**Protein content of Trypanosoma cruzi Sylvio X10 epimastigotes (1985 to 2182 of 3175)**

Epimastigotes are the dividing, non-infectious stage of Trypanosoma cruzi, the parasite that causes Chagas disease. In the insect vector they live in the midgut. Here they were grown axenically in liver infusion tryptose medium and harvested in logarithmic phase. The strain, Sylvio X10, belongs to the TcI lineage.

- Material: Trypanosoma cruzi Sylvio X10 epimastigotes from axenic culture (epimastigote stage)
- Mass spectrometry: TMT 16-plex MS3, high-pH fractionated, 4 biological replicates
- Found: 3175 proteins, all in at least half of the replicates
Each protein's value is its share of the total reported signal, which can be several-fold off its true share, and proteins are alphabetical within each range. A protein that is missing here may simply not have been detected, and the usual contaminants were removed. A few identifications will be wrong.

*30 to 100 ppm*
gene	protein
C3747_101g86	Uncharacterized protein
C3747_103g120	Flagellum attachment zone protein 14
C3747_112g146	non-specific serine/threonine protein kinase
C3747_116g74	Putative 5'-3' exoribonuclease A
C3747_11g1975c	Putative Archaic Translocase of outer membrane 14 kDa subunit
C3747_11g357	Uncharacterized protein
C3747_11g398	Putative aldo/keto reductase
C3747_135g34	Uncharacterized protein
C3747_147g82	C3H1-type domain-containing protein
C3747_15g396	Uncharacterized protein
C3747_175g45	Putative rac serine-threonine kinase
C3747_18g1042c	Putative 40S ribosomal protein S27
C3747_193g25	Putative ubiquitin hydrolase
C3747_1g1744c	c-Myc-binding protein
C3747_203g65	Putative trans-sialidase, Group VI
C3747_22g252	Translation initiation factor IF-2, mitochondrial
C3747_247g16	DRBM domain-containing protein
C3747_249g4	Uncharacterized protein
C3747_272g3	Uncharacterized protein
C3747_28g19	valine--tRNA ligase
C3747_299g10	DNA topoisomerase 2
C3747_329g18	Putative DIS3-like exonuclease
C3747_333g106c	Uncharacterized protein
C3747_34g67	Enkurin domain-containing protein
C3747_357g20	Putative Tob55
C3747_43g99	Putative transcription modulator/accessory protein
C3747_45g73	Putative sec1-like protein
C3747_47g112	Putative RNA-binding protein
C3747_47g47	Present in the outer mitochondrial membrane proteome 25
C3747_69g114	Uncharacterized protein
C3747_76g225	Macro domain-containing protein
C3747_97g183	Uncharacterized protein
C3747_9g218	Pumilio-repeat, RNA-binding protein
C3747_9g255	Putative calpain-like cysteine peptidase
C3747_9g355	Leucine-rich repeat protein
C4B63_10g516	Putative syntaxin
C4B63_111g47	non-specific serine/threonine protein kinase
C4B63_113g64	Uncharacterized protein
C4B63_122g18	Putative acyl-CoA binding protein
C4B63_128g56	Putative Nudix hydrolase 2
C4B63_138g26	Putative translation-associated element 2
C4B63_150g36	Putative membrane-bound acid phosphatase 2
C4B63_164g41	Putative dynein light chain 2B, cytoplasmic
C4B63_16g157	Cilia- and flagella-associated protein 53
C4B63_17g171	adenylate cyclase
C4B63_17g84	Calpain catalytic domain-containing protein
C4B63_189g31	Putative peroxin 12
C4B63_18g252	Uncharacterized protein
C4B63_18g295	Uncharacterized protein
C4B63_20g221	Uncharacterized protein
C4B63_20g54	Calponin-homology (CH) domain-containing protein
C4B63_21g116	Uncharacterized protein
C4B63_21g60	Uncharacterized protein
C4B63_224g23	Putative metacaspase
C4B63_22g55	RWD domain-containing protein
C4B63_22g95	Probable Zinc-ribbon domain-containing protein
C4B63_230g14	Thioesterase
C4B63_23g213	Nucleoporin
C4B63_24g194	Putative microtubule-associated protein
C4B63_24g218	PQ loop repeat protein
C4B63_25g321	Uncharacterized protein
C4B63_26g190	Protein kinase
C4B63_26g317	Threonyl/alanyl tRNA synthetase SAD domain-containing protein
C4B63_271g10	Hook complex protein, conserved
C4B63_279g8	Ubiquitin carboxyl-terminal hydrolase
C4B63_27g197	Uncharacterized protein
C4B63_28g68	Putative actin 3
C4B63_2g810	Putative aminotransferase
C4B63_30g172	Kinesin
C4B63_30g174	Tetratricopeptide repeat
C4B63_30g291	Putative retrotransposon hot spot (RHS) protein
C4B63_32g213	Uncharacterized protein
C4B63_32g32	Uncharacterized protein
C4B63_32g50	Thioredoxin-like fold domain-containing protein
C4B63_33g144	Transglutaminase-like domain-containing protein
C4B63_34g313	Putative casein kinase II, alpha chain
C4B63_37g401	Putative retrotransposon hot spot protein (RHS,)
C4B63_39g311	Nucleoporin
C4B63_39g324	Aminomethyltransferase
C4B63_40g19	NIPSNAP domain-containing protein
C4B63_42g100	Putative calcium-binding protein
C4B63_42g179	Ribosome biogenesis regulatory protein
C4B63_42g193	Putative ama1 protein
C4B63_42g245	Protein YIPF
C4B63_43g153	Plant heme peroxidase family profile domain-containing protein
C4B63_43g74	Putative retrotransposon hot spot (RHS) protein
C4B63_44g188	C2 domain-containing protein
C4B63_46g27	AAA+ ATPase domain-containing protein
C4B63_483g4	Putative retrotransposon hot spot (RHS) protein
C4B63_48g25	WW domain-containing protein
C4B63_48g31	Uncharacterized protein
C4B63_49g179	Uncharacterized protein
C4B63_49g183	Uncharacterized protein
C4B63_4g467	CH-like domain-containing protein
C4B63_51g98	Guanine nucleotide-binding protein subunit beta-like protein
C4B63_59g117	EF-hand domain-containing family member C2
C4B63_61g96	J domain-containing protein
C4B63_63g39	EF-hand domain-containing protein
C4B63_6g206	Uncharacterized protein
C4B63_7g209	DNA/RNA-binding protein Alba-like domain-containing protein
C4B63_7g428	Uncharacterized protein
C4B63_85g59	Uncharacterized protein
C4B63_8g189	Putative chaperone DNAJ protein
C4B63_8g472	DNA helicase
C4B63_8g509	Cilia- and flagella-associated protein 61 N-terminal domain-containing protein
C4B63_93g66	HTH OST-type domain-containing protein
C4B63_97g15	C3H1-type domain-containing protein
C4B63_9g335	Putative cysteine peptidase, Clan CA, family C51
C4B63_9g377	Present in the outer mitochondrial membrane proteome 22
ECC02_000657	Pre-mRNA-splicing factor 38
ECC02_002331	EF-hand domain-containing protein
ECC02_002618	AAA+ ATPase domain-containing protein
ECC02_004962	GPN-loop GTPase 3
ECC02_006502	CCDC113/CCDC96 coiled-coil domain-containing protein
ECC02_006641	nicotinamidase
ECC02_008867	Acid phosphatase
ECC02_010276	ODAD1 central coiled coil region domain-containing protein
MOQ_000453	SEC7 domain-containing protein
MOQ_000609	Uncharacterized protein
MOQ_001810	Serine aminopeptidase S33 domain-containing protein
MOQ_002274	Crooked neck
MOQ_003156	Serine/threonine protein kinase, putative,protein kinase, putative
MOQ_004550	Vesicle-associated membrane protein, putative
MOQ_005608	Elongation factor 1-alpha (Ef-1-alpha), putative
MOQ_009355	Uncharacterized protein
Tc00.1047053459199.10	Retrotransposon hot spot (RHS) protein, putative
Tc00.1047053476733.10	Uncharacterized protein
Tc00.1047053503971.50	Trichohyalin-plectin-homology domain-containing protein
Tc00.1047053504163.80	BILBO1 N-terminal domain-containing protein
Tc00.1047053506247.30	RNA editing complex protein MP63, putative
Tc00.1047053506315.20	Uncharacterized protein
Tc00.1047053506661.140	Potassium channel domain-containing protein
Tc00.1047053506839.60	Tyrosine specific protein phosphatase, putative
Tc00.1047053506999.30	Uncharacterized protein
Tc00.1047053507547.40	Enoyl-CoA hydratase/Enoyl-CoA isomerase/3-hydroxyacyl-CoA dehydrogenase, putative
Tc00.1047053507681.60	PHD finger-like domain-containing protein 5A
Tc00.1047053507811.30	ATP-dependent RNA helicase
Tc00.1047053507843.10	Retrotransposon hot spot (RHS) protein, putative
Tc00.1047053508153.1080	Uncharacterized protein
Tc00.1047053509151.70	Uncharacterized protein
Tc00.1047053510717.30	oxoglutarate dehydrogenase (succinyl-transferring)
Tc00.1047053510777.20	aspartate--tRNA ligase
Tc00.1047053511033.29	Uncharacterized protein
Tc00.1047053511277.340	Uncharacterized protein
TCDM_00017	SET domain-containing protein
TCDM_00294	Peptidyl-prolyl cis-trans isomerase
TCDM_00582	GRIP domain-containing protein
TCDM_00773	RNA helicase
TCDM_00902	Clathrin coat assembly protein
TCDM_00926	non-specific serine/threonine protein kinase
TCDM_01153	C3H1-type domain-containing protein
TCDM_01297	Heat shock 70 kDa protein
TCDM_01530	LRRK2 ARM repeat domain-containing protein
TCDM_01587	MYND-type domain-containing protein
TCDM_01806	Uncharacterized protein
TCDM_01851	Peptidylprolyl isomerase
TCDM_01857	Serine-threonine dehydratase
TCDM_01881	Exosome-associated protein 3
TCDM_02059	Dynein regulatory complex subunit 3
TCDM_02234	Uncharacterized protein
TCDM_02298	Phytoene synthase
TCDM_02821	Thiolase protein-like protein
TCDM_02840	ZFP family member
TCDM_02938	Branchpoint-bridging protein
TCDM_03354	Flagellar Member 5
TCDM_03456	Ubiquitin thioesterase OTU
TCDM_04115	Serine/threonine-protein phosphatase
TCDM_04625	Calpain cysteine peptidase
TCDM_04638	Uncharacterized protein
TCDM_04928	FCP1 homology domain-containing protein
TCDM_06028	Peptidase S54 rhomboid domain-containing protein
TCDM_06415	Leucine-rich repeat protein (LRRP)
TCDM_06504	Flagellar attachment zone protein 1 conserved domain-containing protein
TCDM_06695	DUF3456 domain-containing protein
TCDM_07114	Uncharacterized protein
TCDM_07237	PFU domain-containing protein
TCDM_07270	Leucine-rich repeat protein
TCDM_07401	RRM domain-containing protein
TCDM_07553	Uncharacterized protein
TCDM_07681	C2 NT-type domain-containing protein
TCDM_07700	Calpain-like cysteine peptidase
TCDM_07892	NADH-dependent fumarate reductase
TCDM_08155	Glycosomal membrane protein
TCDM_08186	Leucine-rich repeat-containing protein 51
TCDM_08327	KIF-binding protein
TCDM_08331	ABC transporter
TCDM_08555	ERGIC and golgi family 3
TCDM_09440	Poly(A) export protein
TCDM_09487	2,3-bisphosphoglycerate-independent phosphoglycerate mutase
TCDM_10813	CorA-like Mg2+ transporter protein
TCDM_11258	Retrotransposon hot spot (RHS) protein
TCDM_13787	Peptidyl-prolyl cis-trans isomerase
TCDM_13853	Signal peptidase complex catalytic subunit SEC11
TCDM_13978	Translation machinery associated TMA7
TCDM_14365	Stress-response A/B barrel domain-containing protein
TCDM_14410	Uncharacterized protein
TCDM_14413	PA domain-containing protein
TCDM_14492	Uncharacterized protein